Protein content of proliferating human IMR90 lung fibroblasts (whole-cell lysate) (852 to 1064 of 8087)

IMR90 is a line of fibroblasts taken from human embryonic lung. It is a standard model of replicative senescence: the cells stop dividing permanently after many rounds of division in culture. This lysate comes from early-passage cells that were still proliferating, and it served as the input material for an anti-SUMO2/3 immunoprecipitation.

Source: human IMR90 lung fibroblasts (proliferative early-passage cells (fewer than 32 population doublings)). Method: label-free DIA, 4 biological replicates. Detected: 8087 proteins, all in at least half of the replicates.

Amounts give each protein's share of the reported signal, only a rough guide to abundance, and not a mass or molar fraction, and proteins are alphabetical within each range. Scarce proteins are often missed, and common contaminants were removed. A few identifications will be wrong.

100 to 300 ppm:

| gene | description |
| --- | --- |
| AARSD1 | Alanyl-tRNA editing protein Aarsd1 |
| ABCE1 | ATP-binding cassette sub-family E member 1 |
| ACADVL | Very long-chain specific acyl-CoA dehydrogenase, mitochondrial |
| ACAT1 | Acetyl-CoA acetyltransferase, mitochondrial |
| ACP1 | Low molecular weight phosphotyrosine protein phosphatase |
| ADRM1 | Proteasomal ubiquitin receptor ADRM1 |
| AK1 | Adenylate kinase isoenzyme 1 |
| AK5 | Adenylate kinase isoenzyme 5 |
| ALDH9A1 | 4-trimethylaminobutyraldehyde dehydrogenase |
| ANP32A | Acidic leucine-rich nuclear phosphoprotein 32 family member A |
| ANP32E | Acidic leucine-rich nuclear phosphoprotein 32 family member E |
| APEX1 | DNA repair nuclease/redox regulator APEX1 |
| API5 | Apoptosis inhibitor 5 |
| ARF6 | ADP-ribosylation factor 6 |
| ARHGAP12 | Rho GTPase-activating protein 12 |
| ARL3 | ADP-ribosylation factor-like protein 3 |
| ARL6IP5 | PRA1 family protein 3 |
| ARPC1A | Actin-related protein 2/3 complex subunit 1A |
| ATP5PB | ATP synthase peripheral stalk subunit b, mitochondrial |
| ATP6V1B2 | V-type proton ATPase subunit B, brain isoform |
| B2M | Beta-2-microglobulin |
| BAX | Apoptosis regulator BAX |
| BCAP31 | B-cell receptor-associated protein 31 |
| BICD2 | Protein bicaudal D homolog 2 |
| BRIX1 | Ribosome biogenesis protein BRX1 homolog |
| BUB3 | Mitotic checkpoint protein BUB3 |
| CAPZA2 | F-actin-capping protein subunit alpha-2 |
| CCDC93 | Coiled-coil domain-containing protein 93 |
| CDV3 | Protein CDV3 homolog |
| CFL2 | Cofilin-2 |
| CHD8 | Chromodomain-helicase-DNA-binding protein 8 |
| CLTB | Clathrin light chain B |
| COLGALT1 | Procollagen galactosyltransferase 1 |
| COMT | Catechol O-methyltransferase |
| COX5B | Cytochrome c oxidase subunit 5B, mitochondrial |
| CPD | Carboxypeptidase D |
| CRYAB | Alpha-crystallin B chain |
| CSNK2A2 | Casein kinase II subunit alpha' |
| CSRP2 | Cysteine and glycine-rich protein 2 |
| CTNNB1 | Catenin beta-1 |
| CUL4A | Cullin-4A |
| CUTA | Protein CutA |
| DDT | D-dopachrome decarboxylase |
| DDX21 | Nucleolar RNA helicase 2 |
| DECR1 | 2,4-dienoyl-CoA reductase [(3E)-enoyl-CoA-producing], mitochondrial |
| DHCR24 | Delta(24)-sterol reductase |
| DHX57 | Putative ATP-dependent RNA helicase DHX57 |
| DIDO1 | Death-inducer obliterator 1 |
| DNAJB11 | DnaJ homolog subfamily B member 11 |
| DNM2 | Dynamin-2 |
| DUT | Deoxyuridine 5'-triphosphate nucleotidohydrolase, mitochondrial |
| DYNC1I2 | Cytoplasmic dynein 1 intermediate chain 2 |
| E5RI56 | S-phase kinase-associated protein 1 |
| EEA1 | Early endosome antigen 1 |
| EGFR | Epidermal growth factor receptor |
| EIF2S2 | Eukaryotic translation initiation factor 2 subunit 2 |
| EIF3D | Eukaryotic translation initiation factor 3 subunit D |
| EIF3H | Eukaryotic translation initiation factor 3 subunit H |
| EIF3I | Eukaryotic translation initiation factor 3 subunit I |
| EIF3K | Eukaryotic translation initiation factor 3 subunit K |
| EIF4G2 | Eukaryotic translation initiation factor 4 gamma 2 |
| ELOC | Elongin-C |
| EMD | Emerin |
| EPB41L2 | Band 4.1-like protein 2 |
| ERLIN2 | Erlin-2 |
| ETFA | Electron transfer flavoprotein subunit alpha, mitochondrial |
| ETFB | Electron transfer flavoprotein subunit beta |
| EWSR1 | RNA-binding protein EWS |
| FAM3C | Protein FAM3C |
| FANCI | Fanconi anemia group I protein |
| FARSB | Phenylalanine--tRNA ligase beta subunit |
| FEN1 | Flap endonuclease 1 |
| FKBP4 | Peptidyl-prolyl cis-trans isomerase FKBP4 |
| FUBP3 | Far upstream element-binding protein 3 |
| FXR1 | RNA-binding protein FXR1 |
| GNAQ | Guanine nucleotide-binding protein G(q) subunit alpha |
| GPX8 | Probable glutathione peroxidase 8 |
| GRB2 | Growth factor receptor-bound protein 2 |
| GRIPAP1 | GRIP1-associated protein 1 |
| GSR | Glutathione reductase, mitochondrial |
| GSTM3 | Glutathione S-transferase Mu 3 |
| HADHA | Trifunctional enzyme subunit alpha, mitochondrial |
| HARS2 | Histidine--tRNA ligase, mitochondrial |
| HLA-A | HLA class I histocompatibility antigen, A alpha chain |
| HNRNPUL1 | Heterogeneous nuclear ribonucleoprotein U-like protein 1 |
| HSD17B12 | Very-long-chain 3-oxoacyl-CoA reductase |
| IFIT5 | Interferon-induced protein with tetratricopeptide repeats 5 |
| IFITM3 | Interferon-induced transmembrane protein 3 |
| IGF2R | Cation-independent mannose-6-phosphate receptor |
| ILK | Scaffold protein ILK |
| IMPDH1 | Inosine-5'-monophosphate dehydrogenase 1 |
| ITGA3 | Integrin alpha-3 |
| KDELR2 | ER lumen protein-retaining receptor 2 |
| KIF7 | Kinesin-like protein KIF7 |
| LDHAL6A | L-lactate dehydrogenase A-like 6A |
| LMAN1 | Protein ERGIC-53 |
| LMBRD2 | G-protein coupled receptor-associated protein LMBRD2 |
| M6PR | Cation-dependent mannose-6-phosphate receptor |
| MACF1 | Microtubule actin crosslinking factor 1 |
| MACROH2A1 | Core histone macro-H2A.1 |
| MAP2K2 | Dual specificity mitogen-activated protein kinase kinase 2 |
| MAP2K7 | Dual specificity mitogen-activated protein kinase kinase 7 |
| MAT2B | Methionine adenosyltransferase 2 subunit beta |
| MCM3 | DNA replication licensing factor MCM3 |
| MCM4 | DNA replication licensing factor MCM4 |
| MCM5 | DNA replication licensing factor MCM5 |
| MCTS1 | Malignant T-cell-amplified sequence 1 |
| MGME1 | Mitochondrial genome maintenance exonuclease 1 |
| MGST3 | Glutathione S-transferase 3, mitochondrial |
| MT-ATP6 | ATP synthase F(0) complex subunit a |
| MT-ND1 | NADH-ubiquinone oxidoreductase chain 1 |
| MTPN | Myotrophin |
| MYBBP1A | Myb-binding protein 1A |
| MYH10 | Myosin-10 |
| NAA15 | N-alpha-acetyltransferase 15, NatA auxiliary subunit |
| NANS | N-acetylneuraminate-9-phosphate synthase |
| NUDT5 | ADP-sugar pyrophosphatase |
| OGA | Protein O-GlcNAcase |
| OXSR1 | Serine/threonine-protein kinase OSR1 |
| P4HA1 | Prolyl 4-hydroxylase subunit alpha-1 |
| P4HA2 | Prolyl 4-hydroxylase subunit alpha-2 |
| PAFAH1B1 | Platelet-activating factor acetylhydrolase IB subunit beta |
| PAK2 | Serine/threonine-protein kinase PAK 2 |
| PALLD | Palladin |
| PAPSS2 | Bifunctional 3'-phosphoadenosine 5'-phosphosulfate synthase 2 |
| PDE1C | Dual specificity calcium/calmodulin-dependent 3',5'-cyclic nucleotide phosphodiesterase 1C |
| PDF | Peptide deformylase, mitochondrial |
| PGAM5 | Serine/threonine-protein phosphatase PGAM5, mitochondrial |
| PGK2 | Phosphoglycerate kinase 2 |
| PGLS | 6-phosphogluconolactonase |
| PGM2 | Phosphopentomutase |
| PLA2G15 | Lysosomal phospholipase A and acyltransferase |
| PLOD1 | Procollagen-lysine,2-oxoglutarate 5-dioxygenase 1 |
| PLOD2 | Procollagen-lysine,2-oxoglutarate 5-dioxygenase 2 |
| PMPCB | Mitochondrial-processing peptidase subunit beta |
| POLR1C | DNA-directed RNA polymerases I and III subunit RPAC1 |
| PPIF | Peptidyl-prolyl cis-trans isomerase F, mitochondrial |
| PPIL2 | RING-type E3 ubiquitin-protein ligase PPIL2 |
| PPP1CB | Serine/threonine-protein phosphatase PP1-beta catalytic subunit |
| PPP1R18 | Phostensin |
| PRKACB | cAMP-dependent protein kinase catalytic subunit beta |
| PRPS1 | Ribose-phosphate pyrophosphokinase 1 |
| PRRC1 | Protein PRRC1 |
| PSAT1 | Phosphoserine aminotransferase |
| PSMC6 | 26S proteasome regulatory subunit 10B |
| PSMD4 | 26S proteasome non-ATPase regulatory subunit 4 |
| PSME3 | Proteasome activator complex subunit 3 |
| PYGB | Glycogen phosphorylase, brain form |
| QARS1 | Glutamine--tRNA ligase |
| RAB18 | Ras-related protein Rab-18 |
| RAB33B | Ras-related protein Rab-33B |
| RAB6A | Ras-related protein Rab-6A |
| RAI14 | Ankycorbin |
| RALB | Ras-related protein Ral-B |
| RBBP4 | Histone-binding protein RBBP4 |
| RCN3 | Reticulocalbin-3 |
| REEP5 | Receptor expression-enhancing protein 5 |
| RNF214 | RING finger protein 214 |
| RPL39/RPL39P5 | Large ribosomal subunit protein eL39 |
| RUVBL2 | RuvB-like 2 |
| S100A13 | Protein S100-A13 |
| SAP18 | Histone deacetylase complex subunit SAP18 |
| SBDS | Ribosome maturation protein SBDS |
| SCARB2 | Lysosome membrane protein 2 |
| SCCPDH | Saccharopine dehydrogenase-like oxidoreductase |
| SDHA | Succinate dehydrogenase [ubiquinone] flavoprotein subunit, mitochondrial |
| SEC11A | Signal peptidase complex catalytic subunit SEC11A |
| SF3B1 | Splicing factor 3B subunit 1 |
| SF3B2 | Splicing factor 3B subunit 2 |
| SH3GL1 | Endophilin-A2 |
| SIPA1 | Signal-induced proliferation-associated protein 1 |
| SLC16A3 | Monocarboxylate transporter 4 |
| SMC3 | Structural maintenance of chromosomes protein 3 |
| SNRPD1 | Small nuclear ribonucleoprotein Sm D1 |
| SNRPE | Small nuclear ribonucleoprotein E |
| SNU13 | NHP2-like protein 1 |
| SRP14 | Signal recognition particle 14 kDa protein |
| SRSF10 | Serine/arginine-rich splicing factor 10 |
| SSBP1 | Single-stranded DNA-binding protein, mitochondrial |
| STK25 | Serine/threonine-protein kinase 25 |
| STRAP | Serine-threonine kinase receptor-associated protein |
| TARS1 | Threonine--tRNA ligase 1, cytoplasmic |
| TBCB | Tubulin-folding cofactor B |
| TECR | Very-long-chain enoyl-CoA reductase |
| THRAP3 | Thyroid hormone receptor-associated protein 3 |
| TICAM2 | TIR domain-containing adapter molecule 2 |
| TIPRL | TIP41-like protein |
| TM9SF4 | Transmembrane 9 superfamily member 4 |
| TMED2 | Transmembrane emp24 domain-containing protein 2 |
| TMEM109 | Voltage-gated monoatomic cation channel TMEM109 |
| TMEM43 | Transmembrane protein 43 |
| TMSB4X | Thymosin beta-4 |
| TMX3 | Protein disulfide-isomerase TMX3 |
| TNS3 | Tensin-3 |
| TOMM34 | Mitochondrial import receptor subunit TOM34 |
| TOP1 | DNA topoisomerase 1 |
| TPP2 | Tripeptidyl-peptidase 2 |
| TRAM1 | Translocating chain-associated membrane protein 1 |
| TRIP13 | Pachytene checkpoint protein 2 homolog |
| TSPO | Translocator protein |
| TTYH3 | Protein tweety homolog 3 |
| TUBAL3 | Tubulin alpha chain-like 3 |
| UAP1 | UDP-N-acetylhexosamine pyrophosphorylase |
| UBAP2L | Ubiquitin-associated protein 2-like |
| UBE2M | NEDD8-conjugating enzyme Ubc12 |
| UGP2 | UTP--glucose-1-phosphate uridylyltransferase |
| UTRN | Utrophin |
| VASP | Vasodilator-stimulated phosphoprotein |
| VDAC3 | Non-selective voltage-gated ion channel VDAC3 |
| VPS28 | Vacuolar protein sorting-associated protein 28 homolog |
| VPS29 | Vacuolar protein sorting-associated protein 29 |
| VPS4B | Vacuolar protein sorting-associated protein 4B |
| WDR3 | WD repeat-containing protein 3 |